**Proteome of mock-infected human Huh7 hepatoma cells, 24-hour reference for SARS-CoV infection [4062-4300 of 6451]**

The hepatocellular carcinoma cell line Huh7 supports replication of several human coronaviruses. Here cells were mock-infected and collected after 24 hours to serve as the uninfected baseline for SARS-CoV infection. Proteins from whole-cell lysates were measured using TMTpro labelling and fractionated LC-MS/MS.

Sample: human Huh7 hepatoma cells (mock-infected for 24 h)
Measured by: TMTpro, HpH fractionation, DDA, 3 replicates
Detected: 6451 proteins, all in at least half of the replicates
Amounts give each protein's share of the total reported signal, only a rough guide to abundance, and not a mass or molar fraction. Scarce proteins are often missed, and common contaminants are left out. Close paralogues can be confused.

TMEM106B (Transmembrane protein 106B) [Q9NUM4]	26 ppm
PTRHD1 (Putative peptidyl-tRNA hydrolase PTRHD1) [Q6GMV3]	26 ppm
BID (BH3-interacting domain death agonist) [P55957]	26 ppm
UNG (Uracil-DNA glycosylase) [P13051]	26 ppm
NAT14 (Probable N-acetyltransferase 14) [Q8WUY8]	26 ppm
PCYOX1L (Prenylcysteine oxidase 1-like) [Q8NBM8]	26 ppm
KIF1B (Kinesin-like protein KIF1B) [O60333]	26 ppm
TAOK2 (Serine/threonine-protein kinase TAO2) [Q9UL54]	26 ppm
GMPR2 (GMP reductase 2) [Q9P2T1]	26 ppm
PROSER2 (Proline and serine-rich protein 2) [Q86WR7]	26 ppm
PTPRJ (Receptor-type tyrosine-protein phosphatase eta) [Q12913]	26 ppm
C17orf75 (Protein Njmu-R1) [Q9HAS0]	26 ppm
TMEM223 (Transmembrane protein 223) [A0PJW6]	26 ppm
TRABD (TraB domain-containing protein) [Q9H4I3]	26 ppm
NEDD4L (E3 ubiquitin-protein ligase NEDD4-like) [Q96PU5]	26 ppm
GPALPP1 (GPALPP motifs-containing protein 1) [Q8IXQ4]	26 ppm
C1D (Nuclear nucleic acid-binding protein C1D) [Q13901]	26 ppm
DDX31 (ATP-dependent DNA helicase DDX31) [Q9H8H2]	26 ppm
GPS2 (G protein pathway suppressor 2) [Q13227]	26 ppm
TAF1 (Transcription initiation factor TFIID subunit 1) [P21675]	26 ppm
ABCC1 (Multidrug resistance-associated protein 1) [P33527]	26 ppm
PPP2CA (Serine/threonine-protein phosphatase 2A catalytic subunit alpha isoform) [P67775]	26 ppm
DCUN1D5 (DCN1-like protein 5) [Q9BTE7]	26 ppm
GTF2H1 (General transcription factor IIH subunit 1) [P32780]	26 ppm
TBC1D17 (TBC1 domain family member 17) [Q9HA65]	26 ppm
SPECC1 (Cytospin-B) [Q5M775]	26 ppm
EFNA1 (Ephrin-A1) [P20827]	26 ppm
DCAKD (Dephospho-CoA kinase domain-containing protein) [Q8WVC6]	26 ppm
TRMT61B (tRNA (adenine(58)-N(1))-methyltransferase, mitochondrial) [Q9BVS5]	26 ppm
EI24 (Etoposide-induced protein 2.4 homolog) [O14681]	26 ppm
POLR3F (DNA-directed RNA polymerase III subunit RPC6) [Q9H1D9]	26 ppm
MAP2K3 (Dual specificity mitogen-activated protein kinase kinase 3) [P46734]	26 ppm
CTSH (Pro-cathepsin H) [P09668]	26 ppm
KRAS (GTPase KRas) [P01116]	26 ppm
PPP1CA (Serine/threonine-protein phosphatase PP1-alpha catalytic subunit) [P62136]	26 ppm
CKS2 (Cyclin-dependent kinases regulatory subunit 2) [P33552]	26 ppm
SIRT3 (NAD-dependent protein deacetylase sirtuin-3, mitochondrial) [Q9NTG7]	26 ppm
PRKD1 (Serine/threonine-protein kinase D1) [Q15139]	26 ppm
PPP2R5A (Serine/threonine-protein phosphatase 2A 56 kDa regulatory subunit alpha isoform) [Q15172]	26 ppm
RASSF7 (Ras association domain-containing protein 7) [Q02833]	26 ppm
CHMP7 (Charged multivesicular body protein 7) [Q8WUX9]	26 ppm
GTF2H2 (General transcription factor IIH subunit 2) [Q13888]	26 ppm
ANKRD17 (Ankyrin repeat domain-containing protein 17) [O75179]	26 ppm
ZC2HC1A (Zinc finger C2HC domain-containing protein 1A) [Q96GY0]	26 ppm
DNASE2 (Deoxyribonuclease-2-alpha) [O00115]	26 ppm
ATP5PF (ATP synthase peripheral stalk subunit F6, mitochondrial) [P18859]	26 ppm
EMC4 (ER membrane protein complex subunit 4) [Q5J8M3]	26 ppm
EXOC6 (Exocyst complex component 6) [Q8TAG9]	26 ppm
STK11IP (Serine/threonine-protein kinase 11-interacting protein) [Q8N1F8]	25 ppm
SCAMP4 (Secretory carrier-associated membrane protein 4) [Q969E2]	25 ppm
TMEM41B (Transmembrane protein 41B) [Q5BJD5]	25 ppm
MTERF3 (Transcription termination factor 3, mitochondrial) [Q96E29]	25 ppm
HAUS6 (HAUS augmin-like complex subunit 6) [Q7Z4H7]	25 ppm
NOL12 (Nucleolar protein 12) [Q9UGY1]	25 ppm
MED16 (Mediator of RNA polymerase II transcription subunit 16) [Q9Y2X0]	25 ppm
AAK1 (AP2-associated protein kinase 1) [Q2M2I8]	25 ppm
BMP2K (BMP-2-inducible protein kinase) [Q9NSY1]	25 ppm
ORM1 (Alpha-1-acid glycoprotein 1) [P02763]	25 ppm
CASP8 (Caspase-8) [Q14790]	25 ppm
MEAF6 (Chromatin modification-related protein MEAF6) [Q9HAF1]	25 ppm
TIMM13 (Mitochondrial import inner membrane translocase subunit Tim13) [Q9Y5L4]	25 ppm
NFIL3 (Nuclear factor interleukin-3-regulated protein) [Q16649]	25 ppm
TEX2 (Testis-expressed protein 2) [Q8IWB9]	25 ppm
CHST14 (Carbohydrate sulfotransferase 14) [Q8NCH0]	25 ppm
INTS8 (Integrator complex subunit 8) [Q75QN2]	25 ppm
STK24 (Serine/threonine-protein kinase 24) [Q9Y6E0]	25 ppm
HTRA2 (Serine protease HTRA2, mitochondrial) [O43464]	25 ppm
DDX28 (Probable ATP-dependent RNA helicase DDX28) [Q9NUL7]	25 ppm
EFR3A (Protein EFR3 homolog A) [Q14156]	25 ppm
CNOT4 (CCR4-NOT transcription complex subunit 4) [O95628]	25 ppm
PDE3B (cGMP-inhibited 3',5'-cyclic phosphodiesterase 3B) [Q13370]	25 ppm
NRAS (GTPase NRas) [P01111]	25 ppm
INTS12 (Integrator complex subunit 12) [Q96CB8]	25 ppm
LMBRD1 (Lysosomal cobalamin transport escort protein LMBD1) [Q9NUN5]	25 ppm
NR2F6 (Nuclear receptor subfamily 2 group F member 6) [P10588]	25 ppm
EIF2D (Eukaryotic translation initiation factor 2D) [P41214]	25 ppm
VPS11 (Vacuolar protein sorting-associated protein 11 homolog) [Q9H270]	25 ppm
PIGA (Phosphatidylinositol N-acetylglucosaminyltransferase subunit A) [P37287]	25 ppm
SPRYD7 (SPRY domain-containing protein 7) [Q5W111]	25 ppm
ITPRID2 (Protein ITPRID2) [P28290]	25 ppm
FN3K (Fructosamine-3-kinase) [Q9H479]	25 ppm
NUBP1 (Cytosolic Fe-S cluster assembly factor NUBP1) [P53384]	25 ppm
COQ9 (Ubiquinone biosynthesis protein COQ9, mitochondrial) [O75208]	25 ppm
COPS8 (COP9 signalosome complex subunit 8) [Q99627]	25 ppm
MKLN1 (Muskelin) [Q9UL63]	25 ppm
COMMD2 (COMM domain-containing protein 2) [Q86X83]	25 ppm
TOMM22 (Mitochondrial import receptor subunit TOM22 homolog) [Q9NS69]	25 ppm
INTS14 (Integrator complex subunit 14) [Q96SY0]	25 ppm
ESS2 (Splicing factor ESS-2 homolog) [Q96DF8]	25 ppm
MAP2K7 (Dual specificity mitogen-activated protein kinase kinase 7) [O14733]	25 ppm
MTO1 (5-taurinomethyluridine-[tRNA] synthase subunit MTO1, mitochondrial) [Q9Y2Z2]	25 ppm
WDR89 (WD repeat-containing protein 89) [Q96FK6]	25 ppm
TAX1BP3 (Tax1-binding protein 3) [O14907]	25 ppm
TLE3 (Transducin-like enhancer protein 3) [Q04726]	25 ppm
TDRD7 (Tudor domain-containing protein 7) [Q8NHU6]	24 ppm
CMC1 (COX assembly mitochondrial protein homolog) [Q7Z7K0]	24 ppm
FCGRT (IgG receptor FcRn large subunit p51) [P55899]	24 ppm
BRMS1 (Breast cancer metastasis-suppressor 1) [Q9HCU9]	24 ppm
ARHGEF40 (Rho guanine nucleotide exchange factor 40) [Q8TER5]	24 ppm
SAMHD1 (Deoxynucleoside triphosphate triphosphohydrolase SAMHD1) [Q9Y3Z3]	24 ppm
DNM3 (Dynamin-3) [Q9UQ16]	24 ppm
TXN2 (Thioredoxin, mitochondrial) [Q99757]	24 ppm
UBE2Z (Ubiquitin-conjugating enzyme E2 Z) [Q9H832]	24 ppm
DUS3L (tRNA-dihydrouridine(47) synthase [NAD(P)(+)]-like) [Q96G46]	24 ppm
RETREG3 (Reticulophagy regulator 3) [Q86VR2]	24 ppm
CCDC59 (Thyroid transcription factor 1-associated protein 26) [Q9P031]	24 ppm
BLM (RecQ-like DNA helicase BLM) [P54132]	24 ppm
TDRKH (Tudor and KH domain-containing protein) [Q9Y2W6]	24 ppm
ZDHHC3 (Palmitoyltransferase ZDHHC3) [Q9NYG2]	24 ppm
BRPF1 (Peregrin) [P55201]	24 ppm
TCEAL4 (Transcription elongation factor A protein-like 4) [Q96EI5]	24 ppm
CENPB (Major centromere autoantigen B) [P07199]	24 ppm
DPYSL5 (Dihydropyrimidinase-related protein 5) [Q9BPU6]	24 ppm
FAM118B (Protein FAM118B) [Q9BPY3]	24 ppm
SLC25A19 (Mitochondrial thiamine pyrophosphate carrier) [Q9HC21]	24 ppm
EIF4E2 (Eukaryotic translation initiation factor 4E type 2) [O60573]	24 ppm
CCNK (Cyclin-K) [O75909]	24 ppm
ZNF318 (Zinc finger protein 318) [Q5VUA4]	24 ppm
GPX4 (Phospholipid hydroperoxide glutathione peroxidase GPX4) [P36969]	24 ppm
MRPS33 (Small ribosomal subunit protein mS33) [Q9Y291]	24 ppm
TP53I3 (Quinone oxidoreductase PIG3) [Q53FA7]	24 ppm
TFR2 (Transferrin receptor protein 2) [Q9UP52]	24 ppm
S100A6 (Protein S100-A6) [P06703]	24 ppm
CDK6 (Cyclin-dependent kinase 6) [Q00534]	24 ppm
ARHGAP12 (Rho GTPase-activating protein 12) [Q8IWW6]	24 ppm
IGF2 (Insulin-like growth factor 2) [P01344]	24 ppm
SMIM20 (Small integral membrane protein 20) [Q8N5G0]	24 ppm
ARHGAP45 (Rho GTPase-activating protein 45) [Q92619]	24 ppm
DRAP1 (Dr1-associated corepressor) [Q14919]	24 ppm
CYBA (Cytochrome b-245 light chain) [P13498]	24 ppm
SCAMP2 (Secretory carrier-associated membrane protein 2) [O15127]	24 ppm
HELZ (Probable helicase with zinc finger domain) [P42694]	24 ppm
GCFC2 (Intron Large complex component GCFC2) [P16383]	24 ppm
ARID3B (AT-rich interactive domain-containing protein 3B) [Q8IVW6]	24 ppm
PDF (Peptide deformylase, mitochondrial) [Q9HBH1]	24 ppm
NME4 (Nucleoside diphosphate kinase, mitochondrial) [O00746]	24 ppm
UBL7 (Ubiquitin-like protein 7) [Q96S82]	24 ppm
LCP1 (Plastin-2) [P13796]	24 ppm
GORASP1 (Golgi reassembly-stacking protein 1) [Q9BQQ3]	24 ppm
KDM3A (Lysine-specific demethylase 3A) [Q9Y4C1]	24 ppm
S100A4 (Protein S100-A4) [P26447]	24 ppm
AMACR (Alpha-methylacyl-CoA racemase) [Q9UHK6]	24 ppm
UBE2D1 (Ubiquitin-conjugating enzyme E2 D1) [P51668]	24 ppm
SLC5A6 (Sodium-dependent multivitamin transporter) [Q9Y289]	24 ppm
MYL6B (Myosin light chain 6B) [P14649]	24 ppm
NEK6 (Serine/threonine-protein kinase Nek6) [Q9HC98]	24 ppm
PLA2G15 (Lysosomal phospholipase A and acyltransferase) [Q8NCC3]	24 ppm
PRKD2 (Serine/threonine-protein kinase D2) [Q9BZL6]	24 ppm
C8orf33 (UPF0488 protein C8orf33) [Q9H7E9]	24 ppm
GALT (Galactose-1-phosphate uridylyltransferase) [P07902]	24 ppm
DLGAP5 (Disks large-associated protein 5) [Q15398]	24 ppm
MED15 (Mediator of RNA polymerase II transcription subunit 15) [Q96RN5]	24 ppm
RAB3D (Ras-related protein Rab-3D) [O95716]	24 ppm
ARID1B (AT-rich interactive domain-containing protein 1B) [Q8NFD5]	24 ppm
DDHD2 (Triacylglycerol hydrolase DDHD2) [O94830]	24 ppm
LUC7L (Putative RNA-binding protein Luc7-like 1) [Q9NQ29]	24 ppm
RANBP9 (Ran-binding protein 9) [Q96S59]	24 ppm
FLCN (Folliculin) [Q8NFG4]	24 ppm
TAF4 (Transcription initiation factor TFIID subunit 4) [O00268]	24 ppm
DESI2 (Deubiquitinase DESI2) [Q9BSY9]	24 ppm
SLC19A1 (Reduced folate transporter) [P41440]	24 ppm
RRAS (Ras-related protein R-Ras) [P10301]	24 ppm
GGA2 (ADP-ribosylation factor-binding protein GGA2) [Q9UJY4]	24 ppm
STX16 (Syntaxin-16) [O14662]	23 ppm
CHMP6 (Charged multivesicular body protein 6) [Q96FZ7]	23 ppm
NDE1 (Nuclear distribution protein nudE homolog 1) [Q9NXR1]	23 ppm
CCNYL1 (Cyclin-Y-like protein 1) [Q8N7R7]	23 ppm
ZFYVE19 (Abscission/NoCut checkpoint regulator) [Q96K21]	23 ppm
TAF7 (Transcription initiation factor TFIID subunit 7) [Q15545]	23 ppm
DHDDS (Dehydrodolichyl diphosphate synthase complex subunit DHDDS) [Q86SQ9]	23 ppm
LSM3 (U6 snRNA-associated Sm-like protein LSm3) [P62310]	23 ppm
RSPRY1 (RING finger and SPRY domain-containing protein 1) [Q96DX4]	23 ppm
CAVIN1 (Caveolae-associated protein 1) [Q6NZI2]	23 ppm
BMI1 (Polycomb complex protein BMI-1) [P35226]	23 ppm
GRPEL2 (GrpE protein homolog 2, mitochondrial) [Q8TAA5]	23 ppm
EDEM2 (ER degradation-enhancing alpha-mannosidase-like protein 2) [Q9BV94]	23 ppm
APIP (Methylthioribulose-1-phosphate dehydratase) [Q96GX9]	23 ppm
LOX (Protein-lysine 6-oxidase) [P28300]	23 ppm
LMTK2 (Serine/threonine-protein kinase LMTK2) [Q8IWU2]	23 ppm
EEF1AKMT4 (EEF1A lysine methyltransferase 4) [P0DPD7]	23 ppm
UBR2 (E3 ubiquitin-protein ligase UBR2) [Q8IWV8]	23 ppm
TSSC4 (U5 small nuclear ribonucleoprotein TSSC4) [Q9Y5U2]	23 ppm
UBAC2 (Ubiquitin-associated domain-containing protein 2) [Q8NBM4]	23 ppm
ERCC3 (General transcription and DNA repair factor IIH helicase/translocase subunit XPB) [P19447]	23 ppm
TRAPPC6B (Trafficking protein particle complex subunit 6B) [Q86SZ2]	23 ppm
SHROOM2 (Protein Shroom2) [Q13796]	23 ppm
RNF149 (E3 ubiquitin-protein ligase RNF149) [Q8NC42]	23 ppm
CLDND1 (Claudin domain-containing protein 1) [Q9NY35]	23 ppm
TTC38 (Tetratricopeptide repeat protein 38) [Q5R3I4]	23 ppm
SUCO (SUN domain-containing ossification factor) [Q9UBS9]	23 ppm
RALBP1 (RalA-binding protein 1) [Q15311]	23 ppm
PPP4R2 (Serine/threonine-protein phosphatase 4 regulatory subunit 2) [Q9NY27]	23 ppm
CWF19L2 (CWF19-like protein 2) [Q2TBE0]	23 ppm
PURB (Transcriptional regulator protein Pur-beta) [Q96QR8]	23 ppm
KTI12 (Protein KTI12 homolog) [Q96EK9]	23 ppm
NUDCD2 (NudC domain-containing protein 2) [Q8WVJ2]	23 ppm
CASP4 (Caspase-4) [P49662]	23 ppm
RBM4 (RNA-binding protein 4) [Q9BWF3]	23 ppm
POLR1G (DNA-directed RNA polymerase I subunit RPA34) [O15446]	23 ppm
SLC7A11 (Cystine/glutamate transporter) [Q9UPY5]	23 ppm
PNPLA2 (Patatin-like phospholipase domain-containing protein 2) [Q96AD5]	23 ppm
ARL2 (ADP-ribosylation factor-like protein 2) [P36404]	23 ppm
TUBB2B (Tubulin beta-2B chain) [Q9BVA1]	23 ppm
MSH3 (DNA mismatch repair protein Msh3) [P20585]	23 ppm
ARVCF (Splicing regulator ARVCF) [O00192]	23 ppm
SNX32 (Sorting nexin-32) [Q86XE0]	23 ppm
FUT8 (Alpha-(1,6)-fucosyltransferase) [Q9BYC5]	23 ppm
AGTRAP (Type-1 angiotensin II receptor-associated protein) [Q6RW13]	23 ppm
ZDHHC17 (Palmitoyltransferase ZDHHC17) [Q8IUH5]	23 ppm
ACTBL2 (Beta-actin-like protein 2) [Q562R1]	23 ppm
PEX5 (Peroxisomal targeting signal 1 receptor) [P50542]	23 ppm
NCOA6 (Nuclear receptor coactivator 6) [Q14686]	23 ppm
ZNF592 (Zinc finger protein 592) [Q92610]	23 ppm
ELL (RNA polymerase II elongation factor ELL) [P55199]	23 ppm
WDR91 (WD repeat-containing protein 91) [A4D1P6]	23 ppm
ESPN (Espin) [B1AK53]	23 ppm
CHMP2A (Charged multivesicular body protein 2a) [O43633]	23 ppm
MTG2 (Mitochondrial ribosome-associated GTPase 2) [Q9H4K7]	23 ppm
CBX4 (E3 SUMO-protein ligase CBX4) [O00257]	23 ppm
WWP2 (NEDD4-like E3 ubiquitin-protein ligase WWP2) [O00308]	23 ppm
ZDHHC20 (Palmitoyltransferase ZDHHC20) [Q5W0Z9]	23 ppm
SLC25A44 (Solute carrier family 25 member 44) [Q96H78]	23 ppm
GPC6 (Glypican-6) [Q9Y625]	23 ppm
SRBD1 (S1 RNA-binding domain-containing protein 1) [Q8N5C6]	22 ppm
ATR (Serine/threonine-protein kinase ATR) [Q13535]	22 ppm
MYO1A (Unconventional myosin-Ia) [Q9UBC5]	22 ppm
LLPH (Protein LLP homolog) [Q9BRT6]	22 ppm
MCAM (Cell surface glycoprotein MUC18) [P43121]	22 ppm
NEMP1 (Nuclear envelope integral membrane protein 1) [O14524]	22 ppm
DDX19B (ATP-dependent RNA helicase DDX19B) [Q9UMR2]	22 ppm
CCNT1 (Cyclin-T1) [O60563]	22 ppm
BTN2A1 (Butyrophilin subfamily 2 member A1) [Q7KYR7]	22 ppm
NAA16 (N-alpha-acetyltransferase 16, NatA auxiliary subunit) [Q6N069]	22 ppm
INHBE (Inhibin beta E chain) [P58166]	22 ppm
ATAD2B (ATPase family AAA domain-containing protein 2B) [Q9ULI0]	22 ppm
SLC37A4 (Glucose-6-phosphate exchanger SLC37A4) [O43826]	22 ppm
NHSL1 (NHS-like protein 1) [Q5SYE7]	22 ppm
TACC3 (Transforming acidic coiled-coil-containing protein 3) [Q9Y6A5]	22 ppm
PANK4 (4'-phosphopantetheine phosphatase) [Q9NVE7]	22 ppm